## Arabidopsis thaliana AGP31 (Non-classical arabinogalactan protein 31)

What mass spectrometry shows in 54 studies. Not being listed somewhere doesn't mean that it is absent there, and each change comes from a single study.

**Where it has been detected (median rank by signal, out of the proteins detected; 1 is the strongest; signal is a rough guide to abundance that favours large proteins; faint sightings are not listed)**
root — #210 of 4800 (7 studies, 83 to 650)
shoot — #680 of 4400 (5 studies, 270 to 1200)
seed — #400 of 1400 (3 studies, 190 to 530)
rosette — #700 of 3100 (4 studies, 530 to 920)
embryo — #560 of 1900 (1 study)
cultured cells — #880 of 4700 (2 studies, 240 to 1500)
whole plant — #1400 of 4600 (5 studies, 330 to 3400)
seedling — #1200 of 3900 (18 studies, middle half 620 to 1800)
leaf — #1300 of 2600 (7 studies, 690 to 1600)
seedling (Arabidopsis thaliana with Actinacidiphila bryophytorum) — #1300 of 2400 (1 study)
seedling (Arabidopsis thaliana with Actinacidiphila cocklensis) — #1400 of 2400 (1 study)
mature pollen — #1900 of 3700 (1 study)

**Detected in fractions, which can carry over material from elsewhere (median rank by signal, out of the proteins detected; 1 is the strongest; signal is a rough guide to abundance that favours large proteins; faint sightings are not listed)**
inflorescence, nuclei-enriched extract — #45 of 3200 (1 study)
rosette, apoplast — #31 of 820 (1 study)
seed, polysomes — #230 of 5300 (1 study)
seed, monosomes — #250 of 6300 (1 study)
root, plasma membrane — #280 of 4800 (1 study)

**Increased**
3-day-old Arabidopsis thaliana seedlings | bpg2 mutant with heterozygous uS10c deletion vs wild type | 1.7× (n=3)

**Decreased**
roots of 14-day-old Arabidopsis thaliana seedlings grown on MS Gelzan plates | proUBQ10::sfGFP-MfnG (OMY-producing) vs wild type | 1.5× (n=3)
seeds of Arabidopsis thaliana Col-0 | 48 h vs 26 h after imbibition | 1.7× (n=3)
seeds of Arabidopsis thaliana Col-0 | 72 h vs 48 h after imbibition | 1.6× (n=3)
seeds of Arabidopsis thaliana accession Cvi-0 | imbibed (48 h) vs after-ripened seeds, monosomal fraction | 1.8× (n=3)
seeds of Arabidopsis thaliana accession Cvi-0 vs seeds of Arabidopsis thaliana accession Col-0 | Cvi-0 vs Col-0, freshly harvested seeds, monosomal fraction | 7.8× (n=3)
seeds of Arabidopsis thaliana accession Cvi-0 vs seeds of Arabidopsis thaliana accession Col-0 | Cvi-0 vs Col-0, imbibed seeds, monosomal fraction | 15× (n=3)
seeds of Arabidopsis thaliana accession Cvi-0 vs seeds of Arabidopsis thaliana accession Col-0 | Cvi-0 vs Col-0, imbibed seeds, polysomal fraction | 24× (n=3)
seedlings of Arabidopsis thaliana Col-0 | gun1-101 clpc1 double mutant (20 days) vs wild type (11 days) | 1.9× (n=3)
whole seedlings of Arabidopsis thaliana Col-0 grown 3 days in the dark | 96 h white light vs 0 h (etiolated) | 1.6× (n=3)
axenic Arabidopsis thaliana seedlings grown in vitro for 24 days | chs5 mutant vs Col-0 wild type, both mock-inoculated | 2.4× (n=3)
whole Arabidopsis thaliana plants | var1-1 mutant vs wild type, under cold stress at 12 °C | 6× (n=3)
Arabidopsis thaliana Col-0 plants | carbon starvation vs control with carbon | 5.7× (n=4)
Arabidopsis thaliana Col-0 plants | nitrogen starvation vs control with nitrogen | 16× (n=4)
Arabidopsis thaliana plants | carbon starvation vs control with carbon, in atg5 knockout | 8.7× (n=4)
Arabidopsis thaliana plants | nitrogen starvation vs control with nitrogen, in atg5 knockout | 23× (n=4); this study has 4 more such comparisons

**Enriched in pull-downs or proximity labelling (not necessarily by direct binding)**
anti-GFP immunoprecipitates from nuclei of stage 12-16 pistils of Arabidopsis thaliana | FUL-GFP pull-down vs control anti-GFP IP without FUL-GFP | quantified only in Pistil FUL-GFP IP (n=3)
streptavidin pull-downs from one-week-old Arabidopsis thaliana seedlings | CRWN1-TurboID pull-down vs wild-type control | 2.5× (n=3)
streptavidin bead pull-downs of nucleoplasmic extracts from aerial parts of 14-day-old Arabidopsis thaliana Col-0 plants | pri-miR159a stem-loop RNA pull-down vs empty beads | 3× (n=4)